**Rat testis compared with rat liver, both fresh frozen [1-243 of 1707]**

Whole testis and liver from rats were snap-frozen and processed with a rapid one-pot protocol. The protocol uses heat denaturation, bead beating and pressure-cycling trypsin digestion. Proteins were quantified by data-independent acquisition mass spectrometry. This is a comparison between two organs, so differences reflect tissue identity rather than a treatment.

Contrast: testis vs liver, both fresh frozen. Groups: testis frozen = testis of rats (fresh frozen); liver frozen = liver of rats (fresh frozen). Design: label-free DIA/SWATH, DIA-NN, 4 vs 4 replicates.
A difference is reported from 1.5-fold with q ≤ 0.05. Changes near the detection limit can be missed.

Of 2493 proteins compared, 873 were higher and 834 lower in “testis frozen” than in “liver frozen”.

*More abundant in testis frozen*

| gene name | protein name | factor | same direction in |
| --- | --- | --- | --- |
| Fabp3 | Fatty acid-binding protein, heart | 160-fold | 4/4 |
| Tuba3a | Tubulin alpha-3 chain | 120-fold | 4/4 |
| Isyna1 | Inositol-3-phosphate synthase 1 | 77-fold | 4/4 |
| Gkap1 | G kinase-anchoring protein 1 | 54-fold | 4/4 |
| Ldhb | L-lactate dehydrogenase B chain | 50-fold | 4/4 |
| Hsd11b1 | 11-beta-hydroxysteroid dehydrogenase 1 | 50-fold | 4/4 |
| Pgp | Glycerol-3-phosphate phosphatase | 50-fold | 4/4 |
| Gpx4 | Phospholipid hydroperoxide glutathione peroxidase | 44-fold | 4/4 |
| Hspa1l | Heat shock 70 kDa protein 1-like | 43-fold | 4/4 |
| Hspa2 | Heat shock-related 70 kDa protein 2 | 40-fold | 4/4 |
| Nasp | Nuclear autoantigenic sperm protein | 39-fold | 4/4 |
| Tpm2 | Tropomyosin beta chain | 37-fold | 4/4 |
| Lgals1 | Galectin-1 | 36-fold | 4/4 |
| Cirbp | Cold-inducible RNA-binding protein | 33-fold | 4/4 |
| Akr1b1 | Aldo-keto reductase family 1 member B1 | 33-fold | 4/4 |
| Pgam2 | Phosphoglycerate mutase 2 | 28-fold | 4/4 |
| Marcksl1 | MARCKS-related protein | 25-fold | 4/4 |
| Asrgl1 | Isoaspartyl peptidase/L-asparaginase | 24-fold | 4/4 |
| Pea15 | Astrocytic phosphoprotein PEA-15 | 23-fold | 4/4 |
| Myh11 | Myosin-11 | 22-fold | 4/4 |
| Arl3 | ADP-ribosylation factor-like protein 3 | 22-fold | 4/4 |
| Slc3a2 | Amino acid transporter heavy chain SLC3A2 | 21-fold | 4/4 |
| Ybx3 | Y-box-binding protein 3 | 21-fold | 4/4 |
| Nrdc | Nardilysin | 21-fold | 4/4 |
| Git1 | ARF GTPase-activating protein GIT1 | 20-fold | 4/4 |
| Ccdc91 | Coiled-coil domain-containing protein 91 | 20-fold | 4/4 |
| Gstm5 | Glutathione S-transferase Mu 5 | 19-fold | 4/4 |
| Basp1 | Brain acid soluble protein 1 | 19-fold | 4/4 |
| Pkm | Pyruvate kinase PKM | 19-fold | 4/4 |
| Cbr1 | Carbonyl reductase [NADPH] 1 | 19-fold | 4/4 |
| Stmn1 | Stathmin | 18-fold | 4/4 |
| H1-1 | Histone H1.1 | 17-fold | 4/4 |
| Mt2 | Metallothionein-2 | 17-fold | 4/4 |
| Tagln | Transgelin | 16-fold | 4/4 |
| Asns | Asparagine synthetase [glutamine-hydrolyzing] | 15-fold | 4/4 |
| Thop1 | Thimet oligopeptidase | 15-fold | 4/4 |
| Trim28 | Transcription intermediary factor 1-beta | 15-fold | 4/4 |
| Col1a2 | Collagen alpha-2(I) chain | 14-fold | 4/4 |
| Tomm34 | Mitochondrial import receptor subunit TOM34 | 14-fold | 4/4 |
| Hk1 | Hexokinase-1 | 14-fold | 4/4 |
| Col1a1 | Collagen alpha-1(I) chain | 14-fold | 4/4 |
| Drap1 | Dr1-associated corepressor | 14-fold | 4/4 |
| Hmgb2 | High mobility group protein B2 | 13-fold | 4/4 |
| Pole3 | DNA polymerase epsilon subunit 3 | 13-fold | 4/4 |
| Ppp1cc | Serine/threonine-protein phosphatase PP1-gamma catalytic subunit | 13-fold | 4/4 |
| Psmb5 | Proteasome subunit beta type-5 | 13-fold | 4/4 |
| Dpysl3 | Dihydropyrimidinase-related protein 3 | 12-fold | 4/4 |
| Cavin1 | Caveolae-associated protein 1 | 12-fold | 4/4 |
| Adprh | ADP-ribosylhydrolase ARH1 | 11-fold | 4/4 |
| Fbln5 | Fibulin-5 | 11-fold | 4/4 |
| Pspc1 | Paraspeckle component 1 | 11-fold | 4/4 |
| Fuca1 | Tissue alpha-L-fucosidase | 11-fold | 4/4 |
| Vim | Vimentin | 10-fold | 4/4 |
| Ppt1 | Palmitoyl-protein thioesterase 1 | 10-fold | 4/4 |
| Myl9 | Myosin regulatory light polypeptide 9 | 10-fold | 4/4 |
| Ppp4r1 | Serine/threonine-protein phosphatase 4 regulatory subunit 1 | 10-fold | 4/4 |
| Des | Desmin | 10-fold | 4/4 |
| Prkra | Interferon-inducible double-stranded RNA-dependent protein kinase activator A | 9.9-fold | 4/4 |
| Gstm7 | Glutathione S-transferase Mu 7 | 9.9-fold | 4/4 |
| Nap1l1 | Nucleosome assembly protein 1-like 1 | 9.7-fold | 4/4 |

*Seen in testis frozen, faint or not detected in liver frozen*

| gene name | protein name | replicates detected |
| --- | --- | --- |
| Odf1 | Outer dense fiber protein 1 | 4/4 |
| Slc2a3 | Solute carrier family 2, facilitated glucose transporter member 3 | 4/4 |
| Odf2 | Outer dense fiber protein 2 | 4/4 |
| Ldhc | L-lactate dehydrogenase C chain | 4/4 |
| Dbil5 | Diazepam-binding inhibitor-like 5 | 4/4 |
| Nmes1 | Normal mucosa of esophagus-specific gene 1 protein | 4/4 |
| H1-6 | Histone H1t | 4/4 |
| Tcp11 | T-complex protein 11 homolog | 4/4 |
| Cyct | Cytochrome c, testis-specific | 4/4 |
| Oxct2a | Succinyl-CoA:3-ketoacid coenzyme A transferase 2A, mitochondrial | 4/4 |
| Cby2 | Protein chibby homolog 2 | 4/4 |
| Lrrc46 | Leucine-rich repeat-containing protein 46 | 4/4 |
| Oaz3 | Ornithine decarboxylase antizyme 3 | 4/4 |
| Gapdhs | Glyceraldehyde-3-phosphate dehydrogenase, testis-specific | 4/4 |
| Acsbg1 | Long-chain-fatty-acid--CoA ligase ACSBG1 | 4/4 |
| Glb1l3 | Beta-galactosidase-1-like protein 3 | 4/4 |
| Camk4 | Calcium/calmodulin-dependent protein kinase type IV | 4/4 |
| Spata18 | Mitochondria-eating protein | 4/4 |
| Irgc | Interferon-inducible GTPase 5 | 4/4 |
| Spam1 | Hyaluronidase PH-20 | 4/4 |
| Pdha2 | Pyruvate dehydrogenase E1 component subunit alpha, testis-specific form, mitochondrial | 4/4 |
| Smcp | Sperm mitochondrial-associated cysteine-rich protein | 4/4 |
| Hao2 | 2-Hydroxyacid oxidase 2 | 4/4 |
| Acrbp | Acrosin-binding protein | 4/4 |
| Tsks | Testis-specific serine kinase substrate | 4/4 |
| H1-9 | Histone H1.9 | 4/4 |
| Ace | Angiotensin-converting enzyme | 4/4 |
| Hsd3b1 | 3 beta-hydroxysteroid dehydrogenase/Delta 5-->4-isomerase type 1 | 4/4 |
| Spaca9 | Sperm acrosome-associated protein 9 | 4/4 |
| Psip1 | PC4 and SFRS1-interacting protein | 4/4 |
| Ropn1 | Ropporin-1 | 4/4 |
| Actl7b | Actin-like protein 7B | 4/4 |
| Spata6 | Spermatogenesis-associated protein 6 | 4/4 |
| Espn | Espin | 4/4 |
| Dpep3 | Dipeptidase 3 | 4/4 |
| Cyp17a1 | Steroid 17-alpha-hydroxylase/17,20 lyase | 4/4 |
| Jpt1 | Jupiter microtubule associated homolog 1 | 4/4 |
| Pacc1 | Proton-activated chloride channel | 4/4 |
| Sncb | Beta-synuclein | 4/4 |
| Prm3 | Protamine-3 | 4/4 |
| Arhgef6 | Rho guanine nucleotide exchange factor 6 | 4/4 |
| Stk39 | STE20/SPS1-related proline-alanine-rich protein kinase | 4/4 |
| Spata19 | Spermatogenesis-associated protein 19, mitochondrial | 4/4 |
| Pfkp | ATP-dependent 6-phosphofructokinase, platelet type | 4/4 |
| Dnaaf1 | Dynein axonemal assembly factor 1 | 4/4 |
| Slc7a5 | Large neutral amino acids transporter small subunit 1 | 4/4 |
| Cnn1 | Calponin-1 | 4/4 |
| Chchd6 | MICOS complex subunit Mic25 | 4/4 |
| Dnali1 | Axonemal dynein light intermediate polypeptide 1 | 4/4 |
| Recql | ATP-dependent DNA helicase Q1 | 4/4 |
| Insl6 | Insulin-like peptide INSL6 | 4/4 |
| Txndc2 | Thioredoxin domain-containing protein 2 | 4/4 |
| Tnp2 | Nuclear transition protein 2 | 4/4 |
| Cap2 | Adenylyl cyclase-associated protein 2 | 4/4 |
| Crabp1 | Cellular retinoic acid-binding protein 1 | 4/4 |
| Gsto2 | Glutathione S-transferase omega-2 | 4/4 |
| Prm2 | Protamine-2 | 4/4 |
| Ift22 | Intraflagellar transport protein 22 homolog | 4/4 |
| Spmip4 | Sperm-associated microtubule inner protein 4 | 4/4 |
| Khdrbs3 | KH domain-containing, RNA-binding, signal transduction-associated protein 3 | 4/4 |
| Smpx | Small muscular protein | 4/4 |

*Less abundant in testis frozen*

| symbol | protein | factor | same direction in |
| --- | --- | --- | --- |
| Bhmt | Betaine--homocysteine S-methyltransferase 1 | 540-fold | 4/4 |
| Cps1 | Carbamoyl-phosphate synthase [ammonia], mitochondrial | 280-fold | 4/4 |
| Rgn | Regucalcin | 250-fold | 4/4 |
| Akr1c9 | 3-alpha-hydroxysteroid dehydrogenase | 97-fold | 4/4 |
| Fah | Fumarylacetoacetase | 95-fold | 4/4 |
| Pcbd1 | Pterin-4-alpha-carbinolamine dehydratase | 93-fold | 4/4 |
| Cyb5a | Cytochrome b5 | 79-fold | 4/4 |
| Ehhadh | Peroxisomal bifunctional enzyme | 74-fold | 4/4 |
| Amacr | Alpha-methylacyl-CoA racemase | 74-fold | 3/3 |
| Aldh4a1 | Delta-1-pyrroline-5-carboxylate dehydrogenase, mitochondrial | 67-fold | 4/4 |
| Gstz1 | Maleylacetoacetate isomerase | 67-fold | 4/4 |
| Tmt1b | Thiol S-methyltransferase TMT1B | 62-fold | 2/2 |
| Comt | Catechol O-methyltransferase | 58-fold | 4/4 |
| Acsl1 | Long-chain-fatty-acid--CoA ligase 1 | 56-fold | 4/4 |
| Ddc | Aromatic-L-amino-acid decarboxylase | 51-fold | 3/3 |
| Pygl | Glycogen phosphorylase, liver form | 47-fold | 4/4 |
| Pon3 | Serum paraoxonase/lactonase 3 | 45-fold | 4/4 |
| Gpx1 | Glutathione peroxidase 1 | 43-fold | 4/4 |
| Oxct1 | Succinyl-CoA:3-ketoacid coenzyme A transferase 1, mitochondrial | 41-fold | 4/4 |
| Aspdh | Aspartate dehydrogenase domain-containing protein | 40-fold | 2/2 |
| Dcxr | L-xylulose reductase | 37-fold | 2/2 |
| Cat | Catalase | 33-fold | 4/4 |
| Glud1 | Glutamate dehydrogenase 1, mitochondrial | 33-fold | 4/4 |
| Nsdhl | Sterol-4-alpha-carboxylate 3-dehydrogenase, decarboxylating | 28-fold | 4/4 |
| Abhd14b | Putative protein-lysine deacylase ABHD14B | 27-fold | 4/4 |
| Khk | Ketohexokinase | 27-fold | 2/2 |
| Suox | Sulfite oxidase, mitochondrial | 25-fold | 4/4 |
| Acsl5 | Long-chain-fatty-acid--CoA ligase 5 | 25-fold | 4/4 |
| Pecr | Peroxisomal trans-2-enoyl-CoA reductase | 25-fold | 4/4 |
| Slc27a5 | Long-chain fatty acid transport protein 5 | 25-fold | 2/2 |
| Gnmt | Glycine N-methyltransferase | 24-fold | 2/2 |
| Gstk1 | Glutathione S-transferase kappa 1 | 23-fold | 4/4 |
| Dpp4 | Dipeptidyl peptidase 4 | 23-fold | 2/2 |
| Pbld | Phenazine biosynthesis-like domain-containing protein | 22-fold | 3/3 |
| Ugdh | UDP-glucose 6-dehydrogenase | 22-fold | 4/4 |
| Fabp1 | Fatty acid-binding protein, liver | 19-fold | 2/2 |
| Cmbl | Carboxymethylenebutenolidase homolog | 19-fold | 4/4 |
| Fmo3 | Flavin-containing monooxygenase 3 | 19-fold | 4/4 |
| Nit2 | Omega-amidase NIT2 | 18-fold | 4/4 |
| Acadm | Medium-chain specific acyl-CoA dehydrogenase, mitochondrial | 18-fold | 4/4 |
| Nadk2 | NAD kinase 2, mitochondrial | 18-fold | 4/4 |
| Acsl4 | Long-chain-fatty-acid--CoA ligase 4 | 18-fold | 4/4 |
| Aldh3a2 | Aldehyde dehydrogenase family 3 member A2 | 18-fold | 4/4 |
| Decr2 | Peroxisomal 2,4-dienoyl-CoA reductase [(3E)-enoyl-CoA-producing] | 17-fold | 3/3 |
| Dmgdh | Dimethylglycine dehydrogenase, mitochondrial | 17-fold | 4/4 |
| Pc | Pyruvate carboxylase, mitochondrial | 17-fold | 4/4 |
| Aldh1l1 | Cytosolic 10-formyltetrahydrofolate dehydrogenase | 17-fold | 4/4 |
| Pon1 | Serum paraoxonase/arylesterase 1 | 17-fold | 4/4 |
| Aox3 | Aldehyde oxidase 3 | 16-fold | 4/4 |
| Adh1 | Alcohol dehydrogenase 1 | 16-fold | 4/4 |
| Acsm5 | Acyl-coenzyme A synthetase ACSM5, mitochondrial | 16-fold | 4/4 |
| Ugt2b1 | UDP-glucuronosyltransferase 2B1 | 15-fold | 3/3 |
| Acox3 | Peroxisomal acyl-coenzyme A oxidase 3 | 15-fold | 3/3 |
| Akr1b7 | Aldo-keto reductase family 1 member B7 | 15-fold | 4/4 |
| Mgst1 | Microsomal glutathione S-transferase 1 | 14-fold | 4/4 |
| Fank1 | Fibronectin type 3 and ankyrin repeat domains 1 protein | 14-fold | 4/4 |
| Bdh1 | D-beta-hydroxybutyrate dehydrogenase, mitochondrial | 14-fold | 4/4 |
| P4hb | Protein disulfide-isomerase | 14-fold | 4/4 |
| Chdh | Choline dehydrogenase, mitochondrial | 13-fold | 4/4 |
| Fdps | Farnesyl pyrophosphate synthase | 13-fold | 4/4 |
| Sec14l2 | SEC14-like protein 2 | 13-fold | 4/4 |

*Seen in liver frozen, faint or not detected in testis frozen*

| symbol | protein | replicates detected |
| --- | --- | --- |
| Aldob | Fructose-bisphosphate aldolase B | 4/4 |
| Hpd | 4-hydroxyphenylpyruvate dioxygenase | 4/4 |
| Gsta2 | Glutathione S-transferase alpha-2 | 4/4 |
| Uox | Uricase | 4/4 |
| Krt8 | Keratin, type II cytoskeletal 8 | 4/4 |
| Arg1 | Arginase-1 | 4/4 |
| Baat | Bile acid-CoA:amino acid N-acyltransferase | 4/4 |
| Mat1a | S-adenosylmethionine synthase isoform type-1 | 4/4 |
| Ugt2b | UDP-glucuronosyltransferase 2B2 | 4/4 |
| Krt18 | Keratin, type I cytoskeletal 18 | 4/4 |
| Sult2a6 | Sulfotransferase 2A6 | 4/4 |
| A1bg | Alpha-1B-glycoprotein | 4/4 |
| Rdh7 | Retinol dehydrogenase 7 | 4/4 |
| Srd5a1 | 3-oxo-5-alpha-steroid 4-dehydrogenase 1 | 4/4 |
| Sult2a1 | Sulfotransferase 2A1 | 4/4 |
| Cyp2d1/Cyp2d10 | Cytochrome P450 2D1 | 4/4 |
| Ftcd | Formimidoyltransferase-cyclodeaminase | 4/4 |
| Cyp2c12 | Cytochrome P450 2C12, female-specific | 4/4 |
| Dpys | Dihydropyrimidinase | 4/4 |
| Upb1 | Beta-ureidopropionase | 4/4 |
| Cyp2d26 | Cytochrome P450 2D26 | 4/4 |
| Haao | 3-hydroxyanthranilate 3,4-dioxygenase | 4/4 |
| Glyat | Glycine N-acyltransferase | 4/4 |
| Cyp2c6 | Cytochrome P450 2C6 | 4/4 |
| Cyp2c13 | Cytochrome P450 2C13, male-specific | 4/4 |
| Hsd17b13 | 17-beta-hydroxysteroid dehydrogenase 13 | 4/4 |
| Aadat | Kynurenine/alpha-aminoadipate aminotransferase, mitochondrial | 4/4 |
| Fabp7 | Fatty acid-binding protein, brain | 4/4 |
| Hsd17b6 | 17-beta-hydroxysteroid dehydrogenase type 6 | 4/4 |
| Ugt2b15 | UDP-glucuronosyltransferase 2B15 | 4/4 |
| Rdh16/Rdh7 | Retinol dehydrogenase 16 | 4/4 |
| Agmat | Guanidino acid hydrolase, mitochondrial | 4/4 |
| Cyp2e1 | Cytochrome P450 2E1 | 4/4 |
| Q63010 | Liver carboxylesterase B-1 | 4/4 |
| Qprt | Nicotinate-nucleotide pyrophosphorylase [carboxylating] | 4/4 |
| Ttpa | Alpha-tocopherol transfer protein | 4/4 |
| Ak4 | Adenylate kinase 4, mitochondrial | 4/4 |
| Ces1f | Liver carboxylesterase 1F | 4/4 |
| Slc38a3 | Sodium-coupled neutral amino acid transporter 3 | 4/4 |
| Sult2a2 | Sulfotransferase 2A2 | 4/4 |
| Agxt | Alanine--glyoxylate aminotransferase | 4/4 |
| Prodh2 | Hydroxyproline dehydrogenase | 4/4 |
| Slc25a15 | Mitochondrial ornithine transporter 1 | 4/4 |
| Aadac | Arylacetamide deacetylase | 4/4 |
| Aspg | 60 kDa lysophospholipase | 4/4 |
| Cyp2d10 | Cytochrome P450 2D10 | 4/4 |
| Ttc36 | Tetratricopeptide repeat protein 36 | 4/4 |
| Kmo | Kynurenine 3-monooxygenase | 4/4 |
| Asgr2 | Asialoglycoprotein receptor 2 | 4/4 |
| Pdzk1 | Na(+)/H(+) exchange regulatory cofactor NHE-RF3 | 4/4 |
| Kynu | Kynureninase | 4/4 |
| Cyp2b3 | Cytochrome P450 2B3 | 4/4 |
| Sigmar1 | Sigma non-opioid intracellular receptor 1 | 4/4 |
| Slc2a2 | Solute carrier family 2, facilitated glucose transporter member 2 | 4/4 |
| Abcc2 | ATP-binding cassette sub-family C member 2 | 4/4 |
| Cyp4a14 | Cytochrome P450 4A14 | 4/4 |
| Sds | L-serine dehydratase/L-threonine deaminase | 4/4 |
| Cyp4a2/Cyp4a14 | Cytochrome P450 4A2 | 4/4 |
| Naprt | Nicotinate phosphoribosyltransferase | 4/4 |
| Cyp2c70 | Cytochrome P450 2C70 | 4/4 |
| Ugt2b37 | UDP-glucuronosyltransferase 2B37 | 4/4 |

Germ-cell-specific isoforms were detected only in testis, including lactate dehydrogenase C, testis cytochrome c, histone H1t, ornithine decarboxylase antizyme 3 and the sperm-tail proteins ODF1 and ODF2. Liver showed its urea-cycle and amino-acid catabolic enzymes: carbamoyl-phosphate synthase 1, arginase, fumarylacetoacetase and 4-hydroxyphenylpyruvate dioxygenase. Higher myosin-11 and tropomyosin beta in testis probably come from peritubular smooth-muscle-like cells.